**Proteins captured by anti-GFP versus control IgG pull-down from human HEK293T cells co-expressing mRFP-huntingtin exon 1 Q74 and GFP**

HEK293T cells were co-transfected with an aggregation-prone huntingtin exon 1 fragment carrying 74 glutamines, tagged with mRFP, and plain GFP as a control. Lysates were immunoprecipitated with anti-GFP antibody or a non-specific IgG. Because the huntingtin fragment carries a red rather than a green tag, the antibody targets GFP itself.

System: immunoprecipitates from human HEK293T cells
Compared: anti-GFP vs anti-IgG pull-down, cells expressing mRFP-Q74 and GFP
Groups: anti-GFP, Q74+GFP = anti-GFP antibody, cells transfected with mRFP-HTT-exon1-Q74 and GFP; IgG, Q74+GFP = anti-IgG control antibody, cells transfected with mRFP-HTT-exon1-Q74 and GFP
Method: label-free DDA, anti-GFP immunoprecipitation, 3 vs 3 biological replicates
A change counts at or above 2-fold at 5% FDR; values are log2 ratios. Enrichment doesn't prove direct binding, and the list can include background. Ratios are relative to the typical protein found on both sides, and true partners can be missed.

Of 549 proteins compared, 91 were enriched.

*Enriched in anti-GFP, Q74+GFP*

| gene | protein | log2 fold change | same direction in |
| --- | --- | --- | --- |
| RARS1 | Arginine--tRNA ligase, cytoplasmic | +3.9 | 3/3 |
| QARS1 | Glutamine--tRNA ligase | +3.6 | 3/3 |
| PLEC | Plectin | +3.4 | 3/3 |
| KARS1 | Lysine--tRNA ligase | +2.9 | 3/3 |
| MARS1 | Methionine--tRNA ligase, cytoplasmic | +2.9 | 3/3 |
| EPRS1 | Bifunctional glutamate/proline--tRNA ligase | +2.8 | 3/3 |
| DYNC1H1 | Cytoplasmic dynein 1 heavy chain 1 | +2.8 | 3/3 |
| IARS1 | Isoleucine--tRNA ligase, cytoplasmic | +2.8 | 3/3 |
| MYO5A | Unconventional myosin-Va | +2.7 | 3/3 |
| DDX20 | Probable ATP-dependent RNA helicase DDX20 | +2.6 | 3/3 |
| MYO1D | Unconventional myosin-Id | +2.5 | 3/3 |
| AIMP1 | Aminoacyl tRNA synthase complex-interacting multifunctional protein 1 | +2.3 | 3/3 |
| ACTA1/ACTC1/ACTG2/… | Actin, alpha skeletal muscle | +2.0 | 3/3 |
| DSG2 | Desmoglein-2 | +2.0 | 3/3 |
| DBN1 | Drebrin | +1.9 | 3/3 |
| BCLAF1 | Bcl-2-associated transcription factor 1 | +1.9 | 3/3 |
| MYO6 | Unconventional myosin-VI | +1.8 | 3/3 |
| AMOT | Angiomotin | +1.8 | 3/3 |
| ACTB/ACTG1 | Actin, cytoplasmic 1 | +1.7 | 3/3 |
| MYO1C | Unconventional myosin-Ic | +1.7 | 3/3 |
| TMOD3 | Tropomodulin-3 | +1.6 | 3/3 |
| WTAP | Pre-mRNA-splicing regulator WTAP | +1.6 | 3/3 |
| WDR1 | WD repeat-containing protein 1 | +1.6 | 3/3 |
| MYO1B | Unconventional myosin-Ib | +1.5 | 3/3 |
| SRSF7 | Serine/arginine-rich splicing factor 7 | +1.5 | 3/3 |
| NCBP1 | Nuclear cap-binding protein subunit 1 | +1.5 | 3/3 |
| RO60 | RNA-binding protein RO60 | +1.5 | 3/3 |
| SRRM1 | Serine/arginine repetitive matrix protein 1 | +1.5 | 3/3 |
| DARS1 | Aspartate--tRNA ligase, cytoplasmic | +1.5 | 3/3 |
| SRSF3 | Serine/arginine-rich splicing factor 3 | +1.4 | 3/3 |
| SRSF10 | Serine/arginine-rich splicing factor 10 | +1.4 | 3/3 |
| MYH10 | Myosin-10 | +1.3 | 3/3 |
| PGAM5 | Serine/threonine-protein phosphatase PGAM5, mitochondrial | +1.3 | 3/3 |
| TPM3 | Tropomyosin alpha-3 chain | +1.3 | 3/3 |
| MYH14 | Myosin-14 | +1.3 | 3/3 |
| MYH9 | Myosin-9 | +1.3 | 3/3 |
| RNPS1 | RNA-binding protein with serine-rich domain 1 | +1.2 | 3/3 |
| ARPC1B | Actin-related protein 2/3 complex subunit 1B | +1.2 | 3/3 |
| MYL6 | Myosin light polypeptide 6 | +1.2 | 3/3 |
| ARPC4 | Actin-related protein 2/3 complex subunit 4 | +1.2 | 3/3 |
| XAB2 | Pre-mRNA-splicing factor SYF1 | +1.2 | 3/3 |
| ARGLU1 | Arginine and glutamate-rich protein 1 | +1.1 | 3/3 |
| ACIN1 | Apoptotic chromatin condensation inducer in the nucleus | +1.1 | 3/3 |
| SREK1IP1 | Protein SREK1IP1 | +1.1 | 3/3 |
| FASN | Fatty acid synthase | +1.1 | 3/3 |
| IMPDH2 | Inosine-5'-monophosphate dehydrogenase 2 | +1.0 | 3/3 |
| PABPC4 | Polyadenylate-binding protein 4 | +1.0 | 3/3 |
| PRKAR2A | cAMP-dependent protein kinase type II-alpha regulatory subunit | +1.0 | 3/3 |
| THRAP3 | Thyroid hormone receptor-associated protein 3 | +1.0 | 3/3 |

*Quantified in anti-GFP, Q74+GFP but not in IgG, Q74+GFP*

| gene | name | replicates detected |
| --- | --- | --- |
| CENPE | Centromere-associated protein E | 3/3 |
| H1-2 | Histone H1.2 | 3/3 |
| MYL12A/MYL12B | Myosin regulatory light chain 12A | 3/3 |
| TAF10 | Transcription initiation factor TFIID subunit 10 | 3/3 |
| AIMP2 | Aminoacyl tRNA synthase complex-interacting multifunctional protein 2 | 3/3 |
| DCP1B | mRNA-decapping enzyme 1B | 3/3 |
| GOLGA5 | Golgin subfamily A member 5 | 3/3 |
| SAP18 | Histone deacetylase complex subunit SAP18 | 3/3 |
| TRAF6 | TNF receptor-associated factor 6 | 3/3 |
| SMARCB1 | SWI/SNF-related matrix-associated actin-dependent regulator of chromatin subfamily B member 1 | 3/3 |
| RPS27 | Small ribosomal subunit protein eS27 | 3/3 |
| GSN | Gelsolin | 3/3 |
| HNRNPAB | Heterogeneous nuclear ribonucleoprotein A/B | 3/3 |
| ZMYND8 | MYND-type zinc finger-containing chromatin reader ZMYND8 | 3/3 |
| TMOD1 | Tropomodulin-1 | 3/3 |
| CBLL1 | E3 ubiquitin-protein ligase Hakai | 3/3 |
| ZC3H13 | Zinc finger CCCH domain-containing protein 13 | 3/3 |
| VAC14 | Protein VAC14 homolog | 3/3 |
| CORO1C | Coronin-1C | 3/3 |
| MTHFD1 | C-1-tetrahydrofolate synthase, cytoplasmic | 3/3 |
| CIR1 | Corepressor interacting with RBPJ 1 | 3/3 |
| ZNF592 | Zinc finger protein 592 | 3/3 |
| MDK | Midkine | 3/3 |
| TMOD2 | Tropomodulin-2 | 3/3 |
| DBT | Lipoamide acyltransferase component of branched-chain alpha-keto acid dehydrogenase complex, mitochondrial | 3/3 |
| BCL7A | B-cell CLL/lymphoma 7 protein family member A | 3/3 |
| AKAP9 | A-kinase anchor protein 9 | 3/3 |
| SMARCC2 | SWI/SNF complex subunit SMARCC2 | 3/3 |
| EDC3 | Enhancer of mRNA-decapping protein 3 | 3/3 |
| IGF2BP3 | Insulin-like growth factor 2 mRNA-binding protein 3 | 3/3 |
| NDE1 | Nuclear distribution protein nudE homolog 1 | 3/3 |
| CASC3 | Protein CASC3 | 3/3 |
| LARS1 | Leucine--tRNA ligase, cytoplasmic | 3/3 |
| PHF2 | Lysine-specific demethylase PHF2 | 3/3 |
| ZNF687 | Zinc finger protein 687 | 3/3 |
| GPC4 | Glypican-4 | 3/3 |
| BLM | RecQ-like DNA helicase BLM | 3/3 |
| TRIM28 | Transcription intermediary factor 1-beta | 3/3 |
| LRRFIP2 | Leucine-rich repeat flightless-interacting protein 2 | 3/3 |
| GEMIN4 | Gem-associated protein 4 | 3/3 |
| RACK1 | Small ribosomal subunit protein RACK1 | 3/3 |
| YWHAE | 14-3-3 protein epsilon | 3/3 |

Cytoplasmic aminoacyl-tRNA synthetases dominate the top, including RARS1, QARS1, KARS1, MARS1, EPRS1, IARS1 and AIMP1. Plectin, dynein and several unconventional myosins are also prominent. A similar set is captured by anti-GFP antibody in cells without the huntingtin fragment, which points to antibody and bead background rather than polyQ-related binding.